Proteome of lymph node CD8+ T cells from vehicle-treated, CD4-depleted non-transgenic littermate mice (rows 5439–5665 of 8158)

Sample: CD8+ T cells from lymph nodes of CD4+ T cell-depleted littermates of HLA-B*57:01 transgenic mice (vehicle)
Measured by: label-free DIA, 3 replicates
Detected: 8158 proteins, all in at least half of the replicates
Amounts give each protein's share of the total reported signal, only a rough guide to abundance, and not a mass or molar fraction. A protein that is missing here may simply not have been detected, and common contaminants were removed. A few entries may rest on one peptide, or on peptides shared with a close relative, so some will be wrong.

{"gene": "Txlng", "accession": "Q8BHN1", "share (ppm)": 4.9}
{"gene": "Tsc22d2", "accession": "E9Q7M2", "share (ppm)": 4.9}
{"gene": "Ubald1", "accession": "Q6P3B2", "share (ppm)": 4.8}
{"gene": "Itfg2", "accession": "Q91WI7", "share (ppm)": 4.8}
{"gene": "Lpcat1", "accession": "Q3TFD2", "share (ppm)": 4.8}
{"gene": "Ttc4", "accession": "Q8R3H9", "share (ppm)": 4.8}
{"gene": "Fibp", "accession": "Q9JI19", "share (ppm)": 4.8}
{"gene": "Tmem68", "accession": "Q9D850", "share (ppm)": 4.8}
{"gene": "Cntrob", "accession": "Q8CB62", "share (ppm)": 4.8}
{"gene": "Dnmbp", "accession": "Q6TXD4", "share (ppm)": 4.8}
{"gene": "Mug1", "accession": "P28665", "share (ppm)": 4.8}
{"gene": "Rnf169", "accession": "E9Q7F2", "share (ppm)": 4.8}
{"gene": "Tada3", "accession": "Q8R0L9", "share (ppm)": 4.8}
{"gene": "Pole2", "accession": "O54956", "share (ppm)": 4.8}
{"gene": "Dhx58", "accession": "Q99J87", "share (ppm)": 4.8}
{"gene": "Abl1", "accession": "P00520", "share (ppm)": 4.8}
{"gene": "Slx4", "accession": "Q6P1D7", "share (ppm)": 4.8}
{"gene": "Brms1l", "accession": "Q3U1T3", "share (ppm)": 4.8}
{"gene": "Ifi211", "accession": "P0DOV1", "share (ppm)": 4.8}
{"gene": "Prorp", "accession": "Q8JZY4", "share (ppm)": 4.8}
{"gene": "Eapp", "accession": "Q5BU09", "share (ppm)": 4.8}
{"gene": "Fam151b", "accession": "D3YUE4", "share (ppm)": 4.8}
{"gene": "Pik3c2a", "accession": "Q61194", "share (ppm)": 4.8}
{"gene": "Mapk8", "accession": "Q91Y86", "share (ppm)": 4.8}
{"gene": "Ndel1", "accession": "Q9ERR1", "share (ppm)": 4.8}
{"gene": "Lrsam1", "accession": "Q80ZI6", "share (ppm)": 4.8}
{"gene": "Gosr2", "accession": "O35166", "share (ppm)": 4.8}
{"gene": "Mprip", "accession": "P97434", "share (ppm)": 4.8}
{"gene": "Tmem126b", "accession": "Q9D1R1", "share (ppm)": 4.8}
{"gene": "Smurf2", "accession": "A2A5Z6", "share (ppm)": 4.8}
{"gene": "Atr", "accession": "Q9JKK8", "share (ppm)": 4.8}
{"gene": "Tinf2", "accession": "Q9QXG9", "share (ppm)": 4.7}
{"gene": "Rnf14", "accession": "Q9JI90", "share (ppm)": 4.7}
{"gene": "Mctp2", "accession": "Q5RJH2", "share (ppm)": 4.7}
{"gene": "Cbx6", "accession": "Q9DBY5", "share (ppm)": 4.7}
{"gene": "Nefh", "accession": "P19246", "share (ppm)": 4.7}
{"gene": "Col1a2", "accession": "Q01149", "share (ppm)": 4.7}
{"gene": "Ero1b", "accession": "Q8R2E9", "share (ppm)": 4.7}
{"gene": "Senp6", "accession": "Q6P7W0", "share (ppm)": 4.7}
{"gene": "Qpctl", "accession": "Q8BH73", "share (ppm)": 4.7}
{"gene": "Ksr1", "accession": "Q61097", "share (ppm)": 4.7}
{"gene": "Rsrp1", "accession": "Q3UC65", "share (ppm)": 4.7}
{"gene": "Tcf3", "accession": "P15806", "share (ppm)": 4.7}
{"gene": "Clk2", "accession": "O35491", "share (ppm)": 4.7}
{"gene": "Crebl2", "accession": "Q32M00", "share (ppm)": 4.7}
{"gene": "Fars2", "accession": "Q99M01", "share (ppm)": 4.7}
{"gene": "Haus7", "accession": "Q8BKT8", "share (ppm)": 4.7}
{"gene": "Prrc2b", "accession": "Q7TPM1", "share (ppm)": 4.7}
{"gene": "Mkrn1", "accession": "Q9QXP6", "share (ppm)": 4.7}
{"gene": "Macroh2a2", "accession": "Q8CCK0", "share (ppm)": 4.7}
{"gene": "Fcrla", "accession": "Q920A9", "share (ppm)": 4.7}
{"gene": "Hycc1", "accession": "Q6P9N1", "share (ppm)": 4.7}
{"gene": "Polr3gl", "accession": "Q8R0C0", "share (ppm)": 4.7}
{"gene": "Kcnn4", "accession": "O89109", "share (ppm)": 4.7}
{"gene": "P04212", "accession": "P04212", "share (ppm)": 4.7}
{"gene": "Get1", "accession": "Q8K0D7", "share (ppm)": 4.7}
{"gene": "Zbtb11", "accession": "G5E8B9", "share (ppm)": 4.7}
{"gene": "Junb", "accession": "P09450", "share (ppm)": 4.7}
{"gene": "Manea", "accession": "Q6NXH2", "share (ppm)": 4.7}
{"gene": "Rnf123", "accession": "Q5XPI3", "share (ppm)": 4.7}
{"gene": "Maoa", "accession": "Q64133", "share (ppm)": 4.7}
{"gene": "Sun1", "accession": "Q9D666", "share (ppm)": 4.7}
{"gene": "Vps8", "accession": "Q0P5W1", "share (ppm)": 4.7}
{"gene": "Gcfc2", "accession": "Q8BKT3", "share (ppm)": 4.7}
{"gene": "Zmym3", "accession": "Q9JLM4", "share (ppm)": 4.7}
{"gene": "Tank", "accession": "P70347", "share (ppm)": 4.7}
{"gene": "Map2k7", "accession": "Q8CE90", "share (ppm)": 4.7}
{"gene": "Ibtk", "accession": "Q6ZPR6", "share (ppm)": 4.7}
{"gene": "Vamp8", "accession": "O70404", "share (ppm)": 4.7}
{"gene": "Frs2", "accession": "Q8C180", "share (ppm)": 4.7}
{"gene": "Tfdp1", "accession": "Q08639", "share (ppm)": 4.7}
{"gene": "Nck2", "accession": "O55033", "share (ppm)": 4.6}
{"gene": "Ap1s1", "accession": "P61967", "share (ppm)": 4.6}
{"gene": "Tyk2", "accession": "Q9R117", "share (ppm)": 4.6}
{"gene": "Mettl22", "accession": "Q8R1C6", "share (ppm)": 4.6}
{"gene": "Mrm1", "accession": "Q99J25", "share (ppm)": 4.6}
{"gene": "Dnaaf2", "accession": "Q8BPI1", "share (ppm)": 4.6}
{"gene": "Kcna3", "accession": "P16390", "share (ppm)": 4.6}
{"gene": "Flywch1", "accession": "Q8CI03", "share (ppm)": 4.6}
{"gene": "Zwilch", "accession": "Q8R060", "share (ppm)": 4.6}
{"gene": "Crybg3", "accession": "Q80W49", "share (ppm)": 4.6}
{"gene": "Itgav", "accession": "P43406", "share (ppm)": 4.6}
{"gene": "Lsm10", "accession": "Q8QZX5", "share (ppm)": 4.6}
{"gene": "Camlg", "accession": "P49070", "share (ppm)": 4.6}
{"gene": "Slc35b2", "accession": "Q91ZN5", "share (ppm)": 4.6}
{"gene": "Tm2d3", "accession": "Q8BJ83", "share (ppm)": 4.6}
{"gene": "Acot11", "accession": "Q8VHQ9", "share (ppm)": 4.6}
{"gene": "Tmem245", "accession": "B1AZA5", "share (ppm)": 4.6}
{"gene": "R3hdm4", "accession": "Q4VBF2", "share (ppm)": 4.6}
{"gene": "Slc7a2/Slc7a1", "accession": "P18581", "share (ppm)": 4.6}
{"gene": "Epm2aip1", "accession": "Q8VEH5", "share (ppm)": 4.6}
{"gene": "Ercc6l", "accession": "Q8BHK9", "share (ppm)": 4.6}
{"gene": "Ccne1", "accession": "Q61457", "share (ppm)": 4.6}
{"gene": "Mbp", "accession": "P04370", "share (ppm)": 4.6}
{"gene": "Taf9b", "accession": "Q6NZA9", "share (ppm)": 4.6}
{"gene": "Zbtb14", "accession": "Q08376", "share (ppm)": 4.6}
{"gene": "Gimap6", "accession": "Q8K349", "share (ppm)": 4.6}
{"gene": "Ly6a", "accession": "P05533", "share (ppm)": 4.6}
{"gene": "Pak3", "accession": "Q61036", "share (ppm)": 4.6}
{"gene": "Vps13b", "accession": "Q80TY5", "share (ppm)": 4.6}
{"gene": "Hspa1l", "accession": "P16627", "share (ppm)": 4.6}
{"gene": "Alg13", "accession": "Q9D8C3", "share (ppm)": 4.6}
{"gene": "Dnajc16", "accession": "Q80TN4", "share (ppm)": 4.6}
{"gene": "Inpp5f", "accession": "Q8CDA1", "share (ppm)": 4.6}
{"gene": "Ostm1", "accession": "Q8BGT0", "share (ppm)": 4.6}
{"gene": "Znf518a", "accession": "B2RRF6", "share (ppm)": 4.6}
{"gene": "Rabggtb", "accession": "P53612", "share (ppm)": 4.6}
{"gene": "L2hgdh", "accession": "Q91YP0", "share (ppm)": 4.6}
{"gene": "Cdyl", "accession": "Q9WTK2", "share (ppm)": 4.5}
{"gene": "Znf281", "accession": "Q99LI5", "share (ppm)": 4.5}
{"gene": "Prim1", "accession": "P20664", "share (ppm)": 4.5}
{"gene": "Scn8a", "accession": "Q9WTU3", "share (ppm)": 4.5}
{"gene": "Kptn", "accession": "Q8VCX6", "share (ppm)": 4.5}
{"gene": "Snap47", "accession": "Q8R570", "share (ppm)": 4.5}
{"gene": "Dus4l", "accession": "Q32M08", "share (ppm)": 4.5}
{"gene": "Kng1", "accession": "O08677", "share (ppm)": 4.5}
{"gene": "Pomt1", "accession": "Q8R2R1", "share (ppm)": 4.5}
{"gene": "Golt1b", "accession": "Q9CR60", "share (ppm)": 4.5}
{"gene": "Trub1", "accession": "Q8C0D0", "share (ppm)": 4.5}
{"gene": "Cdk5rap2", "accession": "Q8K389", "share (ppm)": 4.5}
{"gene": "Tor1aip2", "accession": "Q8BYU6", "share (ppm)": 4.5}
{"gene": "Rhoc", "accession": "Q62159", "share (ppm)": 4.5}
{"gene": "Usp40", "accession": "Q8BWR4", "share (ppm)": 4.5}
{"gene": "Mapk7", "accession": "Q9WVS8", "share (ppm)": 4.5}
{"gene": "Sys1", "accession": "Q78S06", "share (ppm)": 4.5}
{"gene": "Crbn", "accession": "Q8C7D2", "share (ppm)": 4.5}
{"gene": "Urm1", "accession": "Q9D2P4", "share (ppm)": 4.5}
{"gene": "Ap4m1", "accession": "Q9JKC7", "share (ppm)": 4.5}
{"gene": "Ccdc43", "accession": "Q9CR29", "share (ppm)": 4.5}
{"gene": "Znf771", "accession": "Q8BJ90", "share (ppm)": 4.5}
{"gene": "Gzf1", "accession": "Q4VBD9", "share (ppm)": 4.5}
{"gene": "Atg2a", "accession": "Q6P4T0", "share (ppm)": 4.5}
{"gene": "Pdcl", "accession": "Q9DBX2", "share (ppm)": 4.5}
{"gene": "Nckap1", "accession": "P28660", "share (ppm)": 4.5}
{"gene": "Znf319", "accession": "Q9ERR8", "share (ppm)": 4.5}
{"gene": "Fcho2", "accession": "Q3UQN2", "share (ppm)": 4.5}
{"gene": "Selenoi", "accession": "Q80TA1", "share (ppm)": 4.5}
{"gene": "Ubn1", "accession": "Q4G0F8", "share (ppm)": 4.5}
{"gene": "Zdhhc17", "accession": "Q80TN5", "share (ppm)": 4.5}
{"gene": "Serpina1d", "accession": "Q00897", "share (ppm)": 4.5}
{"gene": "Chaf1b", "accession": "Q9D0N7", "share (ppm)": 4.5}
{"gene": "Gpn2", "accession": "Q8VEJ1", "share (ppm)": 4.5}
{"gene": "Ctbs", "accession": "Q8R242", "share (ppm)": 4.5}
{"gene": "Tppp", "accession": "Q7TQD2", "share (ppm)": 4.5}
{"gene": "Mcee", "accession": "Q9D1I5", "share (ppm)": 4.5}
{"gene": "Tti2", "accession": "Q8BGV4", "share (ppm)": 4.5}
{"gene": "Lin54", "accession": "Q571G4", "share (ppm)": 4.5}
{"gene": "Ldb1", "accession": "P70662", "share (ppm)": 4.5}
{"gene": "Fndc3a", "accession": "Q8BX90", "share (ppm)": 4.5}
{"gene": "Smad1", "accession": "P70340", "share (ppm)": 4.4}
{"gene": "Wdr7", "accession": "Q920I9", "share (ppm)": 4.4}
{"gene": "Myo5a", "accession": "Q99104", "share (ppm)": 4.4}
{"gene": "Cox11", "accession": "Q6P8I6", "share (ppm)": 4.4}
{"gene": "Snx11", "accession": "Q91WL6", "share (ppm)": 4.4}
{"gene": "Znf32", "accession": "Q80V23", "share (ppm)": 4.4}
{"gene": "Speg", "accession": "Q62407", "share (ppm)": 4.4}
{"gene": "Drosha", "accession": "Q5HZJ0", "share (ppm)": 4.4}
{"gene": "Aldh1l2", "accession": "Q8K009", "share (ppm)": 4.4}
{"gene": "Itpripl1", "accession": "A2ASA8", "share (ppm)": 4.4}
{"gene": "Pla2g15", "accession": "Q8VEB4", "share (ppm)": 4.4}
{"gene": "Acbd5", "accession": "Q5XG73", "share (ppm)": 4.4}
{"gene": "Bdp1", "accession": "Q571C7", "share (ppm)": 4.4}
{"gene": "Tmem94", "accession": "Q7TSH8", "share (ppm)": 4.4}
{"gene": "Chtf18", "accession": "Q8BIW9", "share (ppm)": 4.4}
{"gene": "Pcyox1l", "accession": "Q8C7K6", "share (ppm)": 4.4}
{"gene": "Tdg", "accession": "P56581", "share (ppm)": 4.4}
{"gene": "Nudt19", "accession": "P11930", "share (ppm)": 4.4}
{"gene": "Cd226", "accession": "Q8K4F0", "share (ppm)": 4.4}
{"gene": "Ap4b1", "accession": "Q9WV76", "share (ppm)": 4.4}
{"gene": "Nudt13", "accession": "Q8JZU0", "share (ppm)": 4.4}
{"gene": "Becn1", "accession": "O88597", "share (ppm)": 4.4}
{"gene": "Pknox1", "accession": "O70477", "share (ppm)": 4.4}
{"gene": "Cnr2", "accession": "P47936", "share (ppm)": 4.4}
{"gene": "Tomm5", "accession": "B1AXP6", "share (ppm)": 4.4}
{"gene": "Clk1", "accession": "P22518", "share (ppm)": 4.4}
{"gene": "Mapre2", "accession": "Q8R001", "share (ppm)": 4.4}
{"gene": "Orc4", "accession": "O88708", "share (ppm)": 4.4}
{"gene": "Jchain", "accession": "P01592", "share (ppm)": 4.4}
{"gene": "Bahd1", "accession": "Q497V6", "share (ppm)": 4.4}
{"gene": "Pgs1", "accession": "Q8BHF7", "share (ppm)": 4.4}
{"gene": "Synpo", "accession": "Q8CC35", "share (ppm)": 4.4}
{"gene": "Ccdc15", "accession": "Q8C9M2", "share (ppm)": 4.4}
{"gene": "Hpse", "accession": "Q6YGZ1", "share (ppm)": 4.4}
{"gene": "Nr1h2", "accession": "Q60644", "share (ppm)": 4.4}
{"gene": "Rsad2", "accession": "Q8CBB9", "share (ppm)": 4.4}
{"gene": "Gas8", "accession": "Q60779", "share (ppm)": 4.4}
{"gene": "Acyp2", "accession": "P56375", "share (ppm)": 4.4}
{"gene": "Hps6", "accession": "Q8BLY7", "share (ppm)": 4.4}
{"gene": "Rabgap1l", "accession": "A6H6A9", "share (ppm)": 4.4}
{"gene": "Nmt2", "accession": "O70311", "share (ppm)": 4.4}
{"gene": "Emc10", "accession": "Q3TAS6", "share (ppm)": 4.4}
{"gene": "Mtif2", "accession": "Q91YJ5", "share (ppm)": 4.3}
{"gene": "Nsd1", "accession": "O88491", "share (ppm)": 4.3}
{"gene": "Commd7", "accession": "Q8BG94", "share (ppm)": 4.3}
{"gene": "Tmed1", "accession": "Q3V009", "share (ppm)": 4.3}
{"gene": "Naa38", "accession": "Q9D2U5", "share (ppm)": 4.3}
{"gene": "Reep3", "accession": "Q99KK1", "share (ppm)": 4.3}
{"gene": "Ralb", "accession": "Q9JIW9", "share (ppm)": 4.3}
{"gene": "Lipe", "accession": "P54310", "share (ppm)": 4.3}
{"gene": "Cebpzos", "accession": "Q8BTE5", "share (ppm)": 4.3}
{"gene": "Tollip", "accession": "Q9QZ06", "share (ppm)": 4.3}
{"gene": "Dcaf17", "accession": "Q3TUL7", "share (ppm)": 4.3}
{"gene": "Gaa", "accession": "P70699", "share (ppm)": 4.3}
{"gene": "Sinhcaf", "accession": "Q8C8M1", "share (ppm)": 4.3}
{"gene": "Dvl3", "accession": "Q61062", "share (ppm)": 4.3}
{"gene": "Trmo", "accession": "Q562D6", "share (ppm)": 4.3}
{"gene": "Sytl2", "accession": "Q99N50", "share (ppm)": 4.3}
{"gene": "Mplkip", "accession": "Q9D011", "share (ppm)": 4.3}
{"gene": "Dync1li2", "accession": "Q6PDL0", "share (ppm)": 4.3}
{"gene": "Clec10a", "accession": "P49300", "share (ppm)": 4.3}
{"gene": "Lrrc8a", "accession": "Q80WG5", "share (ppm)": 4.3}
{"gene": "Pgk2", "accession": "P09041", "share (ppm)": 4.3}
{"gene": "Vamp4", "accession": "O70480", "share (ppm)": 4.3}
{"gene": "Aasdhppt", "accession": "Q9CQF6", "share (ppm)": 4.3}
{"gene": "Ccnq", "accession": "Q8QZR8", "share (ppm)": 4.3}
{"gene": "Fas", "accession": "P25446", "share (ppm)": 4.3}
{"gene": "Fga", "accession": "E9PV24", "share (ppm)": 4.3}
{"gene": "Pigq", "accession": "Q9QYT7", "share (ppm)": 4.3}
{"gene": "Ercc5", "accession": "P35689", "share (ppm)": 4.3}
{"gene": "Kcmf1", "accession": "Q80UY2", "share (ppm)": 4.3}
{"gene": "Depdc5", "accession": "P61460", "share (ppm)": 4.3}
{"gene": "Ncoa7", "accession": "Q6DFV7", "share (ppm)": 4.3}
{"gene": "Rest", "accession": "Q8VIG1", "share (ppm)": 4.3}
{"gene": "Rapgef2", "accession": "Q8CHG7", "share (ppm)": 4.3}
{"gene": "Cep68", "accession": "Q8C0D9", "share (ppm)": 4.3}
{"gene": "Lrrc14", "accession": "Q8VC16", "share (ppm)": 4.3}
{"gene": "Uxt", "accession": "Q9WTZ0", "share (ppm)": 4.3}